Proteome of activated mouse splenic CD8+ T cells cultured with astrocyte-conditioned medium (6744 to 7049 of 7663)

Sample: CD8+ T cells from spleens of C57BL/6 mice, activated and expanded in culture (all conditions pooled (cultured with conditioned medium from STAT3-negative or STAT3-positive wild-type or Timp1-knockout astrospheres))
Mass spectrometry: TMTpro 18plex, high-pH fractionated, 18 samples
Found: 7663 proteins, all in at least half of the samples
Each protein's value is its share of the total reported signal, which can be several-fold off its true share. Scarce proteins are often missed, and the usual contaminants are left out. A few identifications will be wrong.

6744. Peflin (Pef1) [Q8BFY6] [10 ppm]
6745. GrpE protein homolog 2, mitochondrial (Grpel2) [O88396] [10 ppm]
6746. Gasdermin-E (Gsdme) [Q9Z2D3] [10 ppm]
6747. Protein phosphatase 1J (Ppm1j) [Q149T7] [10 ppm]
6748. Adenomatous polyposis coli protein (Apc) [Q61315] [10 ppm]
6749. MAP/microtubule affinity-regulating kinase 4 (Mark4) [Q8CIP4] [10 ppm]
6750. Aprataxin and PNK-like factor (Aplf) [Q9D842] [10 ppm]
6751. [Pyruvate dehydrogenase (acetyl-transferring)] kinase isozyme 2, mitochondrial (Pdk2) [Q9JK42] [10 ppm]
6752. Disco-interacting protein 2 homolog A (Dip2a) [Q8BWT5] [10 ppm]
6753. 2-(3-amino-3-carboxypropyl)histidine synthase subunit 1 (Dph1) [Q5NCQ5] [10 ppm]
6754. Transcription termination factor 2, mitochondrial (Mterf2) [Q8BKY8] [10 ppm]
6755. 5'-AMP-activated protein kinase subunit beta-2 (Prkab2) [Q6PAM0] [10 ppm]
6756. UBX domain-containing protein 2B (Ubxn2b) [Q0KL01] [10 ppm]
6757. UBX domain-containing protein 8 (Ubxn8) [Q9QZ49] [10 ppm]
6758. ZZ-type zinc finger-containing protein 3 (Zzz3) [Q6KAQ7] [10 ppm]
6759. Cytochrome c oxidase assembly factor 8 (Coa8) [Q9CQW7] [10 ppm]
6760. Endonuclease 8-like 3 (Neil3) [Q8K203] [10 ppm]
6761. Chromosome transmission fidelity protein 8 homolog (Chtf8) [P0CG15] [10 ppm]
6762. Kinase suppressor of Ras 1 (Ksr1) [Q61097] [10 ppm]
6763. Autophagy-related protein 9A (Atg9a) [Q68FE2] [10 ppm]
6764. Frizzled-7 (Fzd7/Fzd2) [Q61090] [10 ppm]
6765. Sigma non-opioid intracellular receptor 1 (Sigmar1) [O55242] [10 ppm]
6766. Anaphase-promoting complex subunit 10 (Anapc10) [Q8K2H6] [10 ppm]
6767. Cap-specific mRNA (nucleoside-2'-O-)-methyltransferase 2 (Cmtr2) [Q8BWQ4] [10 ppm]
6768. Protein phosphatase Slingshot homolog 2 (Ssh2) [Q5SW75] [10 ppm]
6769. Presenilin-1 (Psen1) [P49769] [10 ppm]
6770. Biotin--protein ligase (Hlcs) [Q920N2] [10 ppm]
6771. Protocadherin gamma B2 (Pcdhgb2) [Q91XX7] [10 ppm]
6772. DnaJ homolog subfamily B member 5 (Dnajb5) [O89114] [10 ppm]
6773. Rho-related GTP-binding protein RhoD (Rhod) [P97348] [10 ppm]
6774. Sodium/hydrogen exchanger 6 (Slc9a6) [A1L3P4] [10 ppm]
6775. DENN domain-containing protein 5A (Dennd5a) [Q6PAL8] [10 ppm]
6776. E3 ubiquitin-protein ligase Trim36 (Trim36) [Q80WG7] [10 ppm]
6777. Membrane-associated guanylate kinase, WW and PDZ domain-containing protein 3 (Magi3) [Q9EQJ9] [10 ppm]
6778. Pygopus 2 (Pygo2) [Q80V76] [10 ppm]
6779. Alpha-catulin (Ctnnal1) [O88327] [9.9 ppm]
6780. Cytosolic iron-sulfur assembly component 2B (Ciao2b) [Q9D187] [9.9 ppm]
6781. Transcription factor E3 (Tfe3) [Q64092] [9.9 ppm]
6782. Nuclear prelamin A recognition factor (Narf) [Q9CYQ7] [9.9 ppm]
6783. Ras-related protein Rab-3A (Rab3a) [P63011] [9.9 ppm]
6784. Bifunctional 3'-phosphoadenosine 5'-phosphosulfate synthase 2 (Papss2) [O88428] [9.9 ppm]
6785. Inhibitor of growth protein 5 (Ing5) [Q9D8Y8] [9.9 ppm]
6786. Transmembrane protein 87B (Tmem87b) [Q8BKU8] [9.9 ppm]
6787. DNA repair protein RAD51 homolog 4 (Rad51d) [O55230] [9.9 ppm]
6788. Ribulose-phosphate 3-epimerase (Rpe) [Q8VEE0] [9.9 ppm]
6789. Protein bicaudal D homolog 1 (Bicd1) [Q8BR07] [9.8 ppm]
6790. Laminin subunit beta-2 (Lamb2) [Q61292] [9.8 ppm]
6791. Cyclic AMP-dependent transcription factor ATF-7 (Atf7) [Q8R0S1] [9.8 ppm]
6792. Phosphatidylserine synthase 1 (Ptdss1) [Q99LH2] [9.8 ppm]
6793. Proton-coupled zinc antiporter SLC30A1 (Slc30a1) [Q60738] [9.8 ppm]
6794. Bax inhibitor 1 (Tmbim6) [Q9D2C7] [9.8 ppm]
6795. ER degradation-enhancing alpha-mannosidase-like protein 2 (Edem2) [Q8BJT9] [9.8 ppm]
6796. Consortin (Cnst) [Q8CBC4] [9.8 ppm]
6797. SH3KBP1-binding protein 1 (Shkbp1) [Q6P7W2] [9.8 ppm]
6798. Nuclear receptor coactivator 7 (Ncoa7) [Q6DFV7] [9.8 ppm]
6799. Glucosaminyl-phosphatidylinositol-acyltransferase PIGW (Pigw) [Q8C398] [9.8 ppm]
6800. Glycerol kinase 5 (Gk5) [Q8BX05] [9.8 ppm]
6801. m7GpppN-mRNA hydrolase (Dcp2) [Q9CYC6] [9.8 ppm]
6802. Signal-induced proliferation-associated 1-like protein 3 (Sipa1l3) [G3X9J0] [9.7 ppm]
6803. N-acetyltransferase ESCO1 (Esco1) [Q69Z69] [9.7 ppm]
6804. Sterol regulatory element-binding protein 1 (Srebf1) [Q9WTN3] [9.7 ppm]
6805. Testis-expressed protein 29 (Tex29) [Q9DA77] [9.7 ppm]
6806. Polyphosphoinositide phosphatase (Fig4) [Q91WF7] [9.7 ppm]
6807. Protein CTLA-2-beta (Ctla2b) [P12400] [9.7 ppm]
6808. Phosphatidylinositol N-acetylglucosaminyltransferase subunit H (Pigh) [Q5M9N4] [9.7 ppm]
6809. Mitochondrial import inner membrane translocase subunit Tim13 (Timm13) [P62075] [9.7 ppm]
6810. Transcription factor SOX-4 (Sox4/Sox12) [Q06831] [9.7 ppm]
6811. HSPB1-associated protein 1 (Hspbap1) [Q8BK58] [9.7 ppm]
6812. Protein YIPF5 (Yipf5) [Q9EQQ2] [9.7 ppm]
6813. Vacuolar protein sorting-associated protein 37C (Vps37c) [Q8R105] [9.7 ppm]
6814. T-box transcription factor TBX21 (Tbx21) [Q9JKD8] [9.7 ppm]
6815. Pleckstrin homology domain-containing family O member 1 (Plekho1) [Q9JIY0] [9.7 ppm]
6816. Probable gluconokinase (Idnk) [Q8R0J8] [9.6 ppm]
6817. RNA-binding protein 20 (Rbm20) [Q3UQS8] [9.6 ppm]
6818. TNF receptor-associated factor 4 (Traf4) [Q61382] [9.6 ppm]
6819. DDB1- and CUL4-associated factor 12 (Dcaf12) [Q8BGZ3] [9.6 ppm]
6820. Mdm2-binding protein (Mtbp) [Q8BJS8] [9.6 ppm]
6821. Calcium/calmodulin-dependent protein kinase type 1 (Camk1) [Q91YS8] [9.6 ppm]
6822. Protein FAM133B (Fam133b) [Q9CVI2] [9.6 ppm]
6823. WW domain-containing transcription regulator protein 1 (Wwtr1) [Q9EPK5] [9.6 ppm]
6824. Mcf.2 transforming sequence (Mcf2) [Q8BLE2] [9.6 ppm]
6825. Nondiscriminating glutamyl-tRNA synthetase EARS2, mitochondrial (Ears2) [Q9CXJ1] [9.5 ppm]
6826. Inactive tyrosine-protein kinase PRAG1 (Prag1) [Q571I4] [9.5 ppm]
6827. Granzyme M (Gzmm) [O08643] [9.5 ppm]
6828. 5'-3' DNA helicase ZGRF1 (Zgrf1) [Q0VGT4] [9.5 ppm]
6829. Protein prune homolog 2 (Prune2) [Q52KR3] [9.5 ppm]
6830. Pyridine nucleotide-disulfide oxidoreductase domain-containing protein 1 (Pyroxd1) [Q3TMV7] [9.5 ppm]
6831. DNA fragmentation factor subunit beta (Dffb) [O54788] [9.5 ppm]
6832. Tetraspanin-13 (Tspan13) [Q9D8C2] [9.5 ppm]
6833. Myosin light chain 6B (Myl6b) [Q8CI43] [9.4 ppm]
6834. Peroxisomal coenzyme A diphosphatase NUDT7 (Nudt7) [Q99P30] [9.4 ppm]
6835. Disks large homolog 3 (Dlg3) [P70175] [9.4 ppm]
6836. Cyclin-dependent kinases regulatory subunit 1 (Cks1b) [P61025] [9.3 ppm]
6837. EMILIN-2 (Emilin2) [Q8K482] [9.3 ppm]
6838. Protein C3orf33 homolog (Q8BN57) [9.3 ppm]
6839. Transcription factor HIVEP3 (Hivep3) [A2A884] [9.3 ppm]
6840. tRNA (adenine(37)-N6)-methyltransferase (Trmo) [Q562D6] [9.3 ppm]
6841. Calpain-6 (Capn6) [O35646] [9.3 ppm]
6842. Protein FAM135A (Fam135a) [Q6NS59] [9.3 ppm]
6843. Inositol 1,4,5-trisphosphate receptor-interacting protein (Itprip) [Q3TNL8] [9.3 ppm]
6844. Neutral amino acid transporter 9 (Slc38a9) [Q8BGD6] [9.3 ppm]
6845. ATP-binding cassette sub-family C member 5 (Abcc5) [Q9R1X5] [9.3 ppm]
6846. Sodium/myo-inositol cotransporter (Slc5a3) [Q9JKZ2] [9.3 ppm]
6847. Ectonucleoside triphosphate diphosphohydrolase 4 (Entpd4) [Q9DBT4] [9.2 ppm]
6848. Guanine nucleotide exchange factor subunit RIC1 (Ric1) [Q69ZJ7] [9.2 ppm]
6849. Tastin (Troap) [B7ZNG4] [9.2 ppm]
6850. SLIT-ROBO Rho GTPase-activating protein 1 (Srgap1) [Q91Z69] [9.2 ppm]
6851. Ran-binding protein 6 (Ranbp6) [Q8BIV3] [9.2 ppm]
6852. Tectonin beta-propeller repeat containing 2 (Tecpr2) [Q3UH45] [9.2 ppm]
6853. RNA/RNP complex-1-interacting phosphatase (Dusp11) [Q6NXK5] [9.2 ppm]
6854. Lck-interacting transmembrane adapter 1 (Lime1) [Q9EQR5] [9.2 ppm]
6855. Protein lin-37 homolog (Lin37) [Q9D8N6] [9.2 ppm]
6856. Glypican-6 (Gpc6) [Q9R087] [9.2 ppm]
6857. Rap1 GTPase-activating protein 1 (Rap1gap) [A2ALS5] [9.1 ppm]
6858. Scinderin (Scin) [Q60604] [9.1 ppm]
6859. Histone-lysine N-methyltransferase SETD5 (Setd5) [Q5XJV7] [9.1 ppm]
6860. Fanconi-associated nuclease 1 (Fan1) [Q69ZT1] [9.1 ppm]
6861. Zinc finger protein 397 (Zfp397) [Q7TNK4] [9.1 ppm]
6862. Probable proton-coupled zinc antiporter SLC30A4 (Slc30a4) [O35149] [9.1 ppm]
6863. Centromere protein Q (Cenpq) [Q9CPQ5] [9.1 ppm]
6864. Dolichyl-diphosphooligosaccharide--protein glycosyltransferase subunit DAD1 (Dad1) [P61804] [9.1 ppm]
6865. B-cell CLL/lymphoma 7 protein family member B (Bcl7b) [Q921K9] [9 ppm]
6866. TOM1-like protein 1 (Tom1l1) [Q923U0] [9 ppm]
6867. Malignant T-cell-amplified sequence 2 (Mcts2) [Q9CQ21] [9 ppm]
6868. DNA helicase MCM9 (Mcm9) [Q2KHI9] [9 ppm]
6869. Class II histocompatibility antigen, M beta 1 chain (H2-DMb1) [P35737] [9 ppm]
6870. Jupiter microtubule associated homolog 1 (Jpt1) [P97825] [9 ppm]
6871. Pluripotency associated transcript 25 (Platr25) [A0A1Y7VIZ1] [9 ppm]
6872. REST corepressor 3 (Rcor3) [Q6PGA0] [9 ppm]
6873. Dynein regulatory complex subunit 4 (Gas8) [Q60779] [9 ppm]
6874. Gem-associated protein 8 (Gemin8) [Q8BHE1] [9 ppm]
6875. Protein BANP (Banp) [Q8VBU8] [8.9 ppm]
6876. Intraflagellar transport protein 22 homolog (Ift22) [Q9DAI2] [8.9 ppm]
6877. Spermatogenesis-associated protein 6 (Spata6) [Q3U6K5] [8.9 ppm]
6878. GDP-fucose protein O-fucosyltransferase 4 (Fut11) [Q8BHC9] [8.9 ppm]
6879. ATPase PAAT (Paat) [Q9D2Q3] [8.9 ppm]
6880. Tyrosine-protein phosphatase non-receptor type 4 (Ptpn4) [Q9WU22] [8.8 ppm]
6881. Transmembrane and coiled-coil domains protein 1 (Tmcc1) [Q69ZZ6] [8.8 ppm]
6882. BTB/POZ domain-containing protein 10 (Btbd10) [Q80X66] [8.8 ppm]
6883. Zinc finger protein 407 (Zfp407) [G3UVV3] [8.8 ppm]
6884. Transport and Golgi organization 2 homolog (Tango2) [P54797] [8.8 ppm]
6885. Predicted gene, 55359 (Gm55359) [A0A2I3BQS8] [8.8 ppm]
6886. BBSome complex member BBS2 (Bbs2) [Q9CWF6] [8.8 ppm]
6887. Ataxin-7-like protein 3 (Atxn7l3) [A2AWT3] [8.8 ppm]
6888. Lethal(3)malignant brain tumor-like protein 3 (L3mbtl3) [Q8BLB7] [8.8 ppm]
6889. Thrombospondin-1 (Thbs1) [P35441] [8.8 ppm]
6890. VCP nuclear cofactor family member 1 (Vcf1) [A2A6P4] [8.8 ppm]
6891. Rap guanine nucleotide exchange factor 5 (Rapgef5) [Q8C0Q9] [8.7 ppm]
6892. Ubiquitin carboxyl-terminal hydrolase 45 (Usp45) [Q8K387] [8.7 ppm]
6893. Methenyltetrahydrofolate synthase domain-containing protein (Mthfsd) [Q3URQ7] [8.7 ppm]
6894. Very long chain fatty acid elongase 1 (Elovl1) [Q9JLJ5] [8.7 ppm]
6895. Centrosomal protein POC5 (Poc5) [Q9DBS8] [8.7 ppm]
6896. Nuclear distribution protein nudE-like 1 (Ndel1) [Q9ERR1] [8.7 ppm]
6897. Protein artemis (Dclre1c) [Q8K4J0] [8.7 ppm]
6898. Transmembrane protein 65 (Tmem65) [Q4VAE3] [8.7 ppm]
6899. Xylulose kinase (Xylb) [Q3TNA1] [8.7 ppm]
6900. Neurobeachin like 1 (Nbeal1) [E9PYP2] [8.7 ppm]
6901. Translocator protein (Tspo) [P50637] [8.7 ppm]
6902. Sigma intracellular receptor 2 (Tmem97) [Q8VD00] [8.7 ppm]
6903. RNA polymerase II elongation factor ELL2 (Ell2) [Q3UKU1] [8.6 ppm]
6904. Prickle-like protein 1 (Prickle1) [Q3U5C7] [8.6 ppm]
6905. Bridge-like lipid transfer protein family member 1 (Bltp1) [A2AAE1] [8.6 ppm]
6906. F-box/WD repeat-containing protein 7 (Fbxw7) [Q8VBV4] [8.6 ppm]
6907. CREB-regulated transcription coactivator 1 (Crtc1) [Q68ED7] [8.6 ppm]
6908. DNA-directed RNA polymerase III subunit RPC7 (Polr3g) [Q6NXY9] [8.6 ppm]
6909. Sprouty-related, EVH1 domain-containing protein 1 (Spred1) [Q924S8] [8.6 ppm]
6910. Vacuolar protein sorting-associated protein 37A (Vps37a) [Q8CHS8] [8.6 ppm]
6911. NADH dehydrogenase [ubiquinone] 1 beta subcomplex subunit 3 (Ndufb3) [Q9CQZ6] [8.6 ppm]
6912. Protein N-lysine methyltransferase METTL21D (Vcpkmt) [Q8C436] [8.5 ppm]
6913. PR domain zinc finger protein 10 (Prdm10) [Q3UTQ7] [8.5 ppm]
6914. Protein lin-9 homolog (Lin9) [Q8C735] [8.5 ppm]
6915. Angiomotin-like protein 1 (Amotl1) [Q9D4H4] [8.5 ppm]
6916. ETS translocation variant 3 (Etv3) [Q8R4Z4] [8.5 ppm]
6917. Interleukin-4 receptor subunit alpha (Il4r) [P16382] [8.5 ppm]
6918. Histone-lysine N-methyltransferase, H3 lysine-79 specific (Dot1l) [Q6XZL8] [8.5 ppm]
6919. BPTF-associated chromatin complex component 1 (Bacc1) [Q9DCT6] [8.5 ppm]
6920. Cytochrome c oxidase subunit 1 (Mtco1) [P00397] [8.5 ppm]
6921. G protein pathway suppressor 2 (Gps2) [Q921N8] [8.5 ppm]
6922. Membrane-associated guanylate kinase, WW and PDZ domain-containing protein 1 (Magi1) [Q6RHR9] [8.5 ppm]
6923. Interferon activated gene 206 (Ifi206) [G3UZV2] [8.5 ppm]
6924. FERM domain-containing protein 4B (Frmd4b) [Q920B0] [8.4 ppm]
6925. E3 ubiquitin-protein ligase Topors (Topors) [Q80Z37] [8.4 ppm]
6926. Protein Mis18-alpha (Mis18a) [Q9CZJ6] [8.4 ppm]
6927. Sedoheptulokinase (Shpk) [Q9D5J6] [8.4 ppm]
6928. Suppressor APC domain-containing protein 2 (Sapcd2) [Q9D818] [8.4 ppm]
6929. Interleukin-1 receptor-associated kinase 1 (Irak1) [Q62406] [8.4 ppm]
6930. Kelch domain-containing protein 10 (Klhdc10) [Q6PAR0] [8.4 ppm]
6931. Alpha/beta hydrolase domain-containing protein 17A (Abhd17a) [Q99JW1] [8.4 ppm]
6932. Protein DOP1B (Dop1b) [Q3UHQ6] [8.4 ppm]
6933. Serine/threonine-protein kinase MRCK alpha (Cdc42bpa) [Q3UU96] [8.4 ppm]
6934. Protein kinase C and casein kinase II substrate protein 3 (Pacsin3) [Q99JB8] [8.4 ppm]
6935. Rho GTPase-activating protein 31 (Arhgap31) [A6X8Z5] [8.4 ppm]
6936. Ras-related protein M-Ras (Mras) [O08989] [8.3 ppm]
6937. Large ribosomal subunit protein P2 (Rplp2) [P99027] [8.3 ppm]
6938. Plexin domain-containing protein 2 (Plxdc2) [Q9DC11] [8.3 ppm]
6939. Large ribosomal subunit protein eL37 (Rpl37) [Q9D823] [8.3 ppm]
6940. Protein SREK1IP1 (Srek1ip1) [Q4V9W2] [8.3 ppm]
6941. tRNA N6-adenosine threonylcarbamoyltransferase, mitochondrial (Osgepl1) [Q6PEB4] [8.2 ppm]
6942. GAS2-like protein 3 (Gas2l3) [Q3UWW6] [8.2 ppm]
6943. Transmembrane and coiled-coil domain-containing protein 4 (Tmco4) [Q91WU4] [8.2 ppm]
6944. Zinc finger FYVE domain-containing protein 26 (Zfyve26) [Q5DU37] [8.2 ppm]
6945. Zinc finger protein 263 (Znf263) [Q8CF60] [8.2 ppm]
6946. Ribitol 5-phosphate transferase FKRP (Fkrp) [Q8CG64] [8.2 ppm]
6947. Prostaglandin-H2 D-isomerase (Ptgds) [O09114] [8.2 ppm]
6948. PRELI domain containing protein 3B (Prelid3b) [Q9CYY7] [8.2 ppm]
6949. SPRY domain containing 3 (Spryd3) [E9Q9B3] [8.2 ppm]
6950. Zinc finger protein 385A (Znf385a) [Q8VD12] [8.2 ppm]
6951. Phospholysine phosphohistidine inorganic pyrophosphate phosphatase (Lhpp) [Q9D7I5] [8.2 ppm]
6952. Sodium-dependent phosphate transporter 2 (Slc20a2) [Q80UP8] [8.1 ppm]
6953. Fizzy-related protein homolog (Fzr1) [Q9R1K5] [8.1 ppm]
6954. Chromodomain-helicase-DNA-binding protein 9 (Chd9) [Q8BYH8] [8.1 ppm]
6955. HIG1 domain family member 1A, mitochondrial (Higd1a) [Q9JLR9] [8.1 ppm]
6956. DNA repair protein complementing XP-A cells homolog (Xpa) [Q64267] [8.1 ppm]
6957. BBSome complex member BBS7 (Bbs7) [Q8K2G4] [8.1 ppm]
6958. Enhancer of polycomb homolog 1 (Epc1) [Q8C9X6] [8.1 ppm]
6959. N-acetylglucosamine-1-phosphotransferase subunit gamma (Gnptg) [Q6S5C2] [8.1 ppm]
6960. Interferon-gamma-inducible GTPase Ifgga3 protein (Gm4841) [E9QAA8] [8.1 ppm]
6961. Receptor tyrosine-protein kinase erbB-3 (Erbb3) [Q61526] [8.1 ppm]
6962. BBSome complex member BBS4 (Bbs4) [Q8C1Z7] [8.1 ppm]
6963. Homeobox-containing protein 1 (Hmbox1) [Q8BJA3] [8 ppm]
6964. Polyamine deacetylase HDAC10 (Hdac10) [Q6P3E7] [8 ppm]
6965. Thymosin beta-4 (Tmsb4x) [P20065] [8 ppm]
6966. Rho GTPase-activating protein 6 (Arhgap6) [O54834] [8 ppm]
6967. Myc proto-oncogene protein (Myc) [P01108] [8 ppm]
6968. Alpha-N-acetyl-neuraminyl-2,3-beta-galactosyl-1,3-N-acetyl-galactosaminide alpha-2,6-sialyltransferase (St6galnac4) [Q9R2B6] [8 ppm]
6969. CASP8 and FADD-like apoptosis regulator (Cflar) [O35732] [8 ppm]
6970. Retinoic acid receptor RXR-alpha (Rxra) [P28700] [8 ppm]
6971. Periostin (Postn) [Q62009] [8 ppm]
6972. NAD kinase (Nadk) [P58058] [7.9 ppm]
6973. HMG box-containing protein 1 (Hbp1) [Q8R316] [7.9 ppm]
6974. tRNA:m(4)X modification enzyme TRM13 homolog (Trmt13) [Q8BYH3] [7.9 ppm]
6975. Gigaxonin (Gan) [Q8CA72] [7.9 ppm]
6976. tRNA-dihydrouridine(16/17) synthase [NAD(P)(+)]-like (Dus1l) [Q8C2P3] [7.9 ppm]
6977. NCK-interacting protein with SH3 domain (Nckipsd) [Q9ESJ4] [7.9 ppm]
6978. Heterogeneous nuclear ribonucleoprotein H3 (Hnrnph3) [D3Z3N4] [7.9 ppm]
6979. AN1-type zinc finger protein 1 (Zfand1) [Q8BFR6] [7.9 ppm]
6980. DDB1- and CUL4-associated factor 11 (Dcaf11) [Q91VU6] [7.8 ppm]
6981. Oligophrenin-1 (Ophn1) [Q99J31] [7.8 ppm]
6982. Caspase recruitment domain-containing protein 14 (Card14) [Q99KF0] [7.8 ppm]
6983. Hypermethylated in cancer 1 protein (Hic1) [Q9R1Y5] [7.8 ppm]
6984. Caspase-9 (Casp9) [Q8C3Q9] [7.8 ppm]
6985. Zinc finger protein 777 (Zfp777) [B9EKF4] [7.8 ppm]
6986. Selenoprotein K (Selenok) [Q9JLJ1] [7.8 ppm]
6987. Cyclin-dependent kinase inhibitor 1 (Cdkn1a) [P39689] [7.8 ppm]
6988. Dol-P-Man:Man(7)GlcNAc(2)-PP-Dol alpha-1,6-mannosyltransferase (Alg12) [Q8VDB2] [7.8 ppm]
6989. Tyrosine-protein kinase Lyn (Lyn) [P25911] [7.7 ppm]
6990. Zinc finger and BTB domain-containing protein 43 (Zbtb43) [Q9DAI4] [7.7 ppm]
6991. Sodium channel modifier 1 (Scnm1) [Q8K136] [7.7 ppm]
6992. GATOR1 complex protein NPRL3 (Nprl3) [Q8VIJ8] [7.7 ppm]
6993. Heat shock 70 kDa protein 12B (Hspa12b) [Q9CZJ2] [7.7 ppm]
6994. Succinate dehydrogenase [ubiquinone] cytochrome b small subunit, mitochondrial (Sdhd) [Q9CXV1] [7.7 ppm]
6995. Kidney mitochondrial carrier protein 1 (Slc25a30) [Q9CR58] [7.7 ppm]
6996. Transmembrane protein 39B (Tmem39b) [Q810L4] [7.7 ppm]
6997. Mediator of RNA polymerase II transcription subunit 13-like (Med13l) [Q6JPI3] [7.7 ppm]
6998. Bromodomain adjacent to zinc finger domain protein 2B (Baz2b) [A2AUY4] [7.7 ppm]
6999. Centriolar coiled-coil protein of 110 kDa (Ccp110) [Q7TSH4] [7.7 ppm]
7000. Interleukin-10 receptor subunit beta (Il10rb) [Q61190] [7.7 ppm]
7001. B-cell CLL/lymphoma 9-like protein (Bcl9l) [Q67FY2] [7.7 ppm]
7002. Multimerin-1 (Mmrn1) [B2RPV6] [7.6 ppm]
7003. tRNA-splicing endonuclease subunit Sen15 (Tsen15) [Q8R3W5] [7.6 ppm]
7004. Protein mono-ADP-ribosyltransferase PARP16 (Parp16) [Q7TMM8] [7.6 ppm]
7005. Centromere protein H (Cenph) [Q9QYM8] [7.6 ppm]
7006. Natural killer cell receptor 2B4 (Cd244) [Q07763] [7.6 ppm]
7007. Junctional adhesion molecule C (Jam3) [Q9D8B7] [7.6 ppm]
7008. Tyrosine-protein kinase Fgr (Fgr) [P14234] [7.6 ppm]
7009. Microtubule nucleation factor SSNA1 (Ssna1) [Q9JJ94] [7.6 ppm]
7010. Adenine DNA glycosylase (Mutyh) [Q99P21] [7.6 ppm]
7011. Disks large homolog 5 (Dlg5) [E9Q9R9] [7.6 ppm]
7012. Vacuolar protein sorting-associated protein 37B (Vps37b) [Q8R0J7] [7.6 ppm]
7013. Casein kinase I isoform gamma-1 (Csnk1g1) [Q8BTH8] [7.5 ppm]
7014. Pecanex-like protein 3 (Pcnx3) [Q8VI59] [7.5 ppm]
7015. Dolichyl pyrophosphate Glc1Man9GlcNAc2 alpha-1,3-glucosyltransferase (Alg8) [Q6P8H8] [7.5 ppm]
7016. TNF receptor-associated factor 3 (Traf3) [Q60803] [7.5 ppm]
7017. Protein TALPID3 (Talpid3) [E9PV87] [7.5 ppm]
7018. Protein ITPRID2 (Itprid2) [Q922B9] [7.5 ppm]
7019. Nucleic acid dioxygenase ALKBH1 (Alkbh1) [P0CB42] [7.5 ppm]
7020. Unconventional myosin-IXa (Myo9a) [Q8C170] [7.5 ppm]
7021. Dolichyl-diphosphooligosaccharide--protein glycosyltransferase subunit TUSC3 (Tusc3) [Q8BTV1] [7.4 ppm]
7022. Membrane-spanning 4-domains subfamily A member 6B (Ms4a6b) [Q99N09] [7.4 ppm]
7023. Protein furry homolog (Fry) [E9Q8I9] [7.4 ppm]
7024. E3 ubiquitin-protein ligase E3D (Ube3d) [Q8BX13] [7.4 ppm]
7025. Zinc finger protein 780B (Zfp780b) [E9Q2S6] [7.4 ppm]
7026. Mitochondrial inner membrane protein Mpv17 (Mpv17) [P19258] [7.4 ppm]
7027. Mitochondrial import inner membrane translocase subunit Tim8 A (Timm8a1) [Q9WVA2] [7.4 ppm]
7028. Fibulin-1 (Fbln1) [Q08879] [7.4 ppm]
7029. BCL2/adenovirus E1B 19 kDa protein-interacting protein 2 (Bnip2) [O54940] [7.4 ppm]
7030. Little elongation complex subunit 1 (Ice1) [E9Q286] [7.4 ppm]
7031. Centromere protein W (Cenpw) [Q3URR0] [7.3 ppm]
7032. DNA-directed RNA polymerase II subunit RPB9 (Polr2i) [P60898] [7.3 ppm]
7033. Acyl-coenzyme A thioesterase THEM4 (Them4) [Q3UUI3] [7.3 ppm]
7034. E3 ubiquitin-protein ligase MSL2 (Msl2) [Q69ZF8] [7.3 ppm]
7035. Centromere protein L (Cenpl) [Q3U3S3] [7.3 ppm]
7036. Guanine nucleotide-binding protein subunit beta-like protein 1 (Gnb1l) [Q9EQ15] [7.3 ppm]
7037. Mediator of RNA polymerase II transcription subunit 7 (Med7) [Q9CZB6] [7.2 ppm]
7038. NADH-ubiquinone oxidoreductase chain 1 (Mtnd1) [P03888] [7.2 ppm]
7039. ORM1-like protein 3 (Ormdl3/Ormdl2) [Q9CPZ6] [7.2 ppm]
7040. Sideroflexin-2 (Sfxn2) [Q925N2] [7.2 ppm]
7041. AP1AR (Ap1ar) [E9PYF7] [7.2 ppm]
7042. Partitioning defective 6 homolog beta (Pard6b) [Q9JK83] [7.2 ppm]
7043. Lysosomal-associated transmembrane protein 4A (Laptm4a) [Q60961] [7.2 ppm]
7044. Nuclear envelope phosphatase-regulatory subunit 1 (Cnep1r1) [Q3UJ81] [7.2 ppm]
7045. E3 ubiquitin ligase TRAF3IP2 (Traf3ip2) [Q8N7N6] [7.2 ppm]
7046. Biogenesis of lysosome-related organelles complex 1 subunit 3 (Bloc1s3) [Q5U5M8] [7.2 ppm]
7047. Ubiquitin-like protein ATG12 (Atg12) [Q9CQY1] [7.2 ppm]
7048. Neogenin (Neo1) [P97798] [7.1 ppm]
7049. ETS domain-containing transcription factor ERF (Erf) [P70459] [7.1 ppm]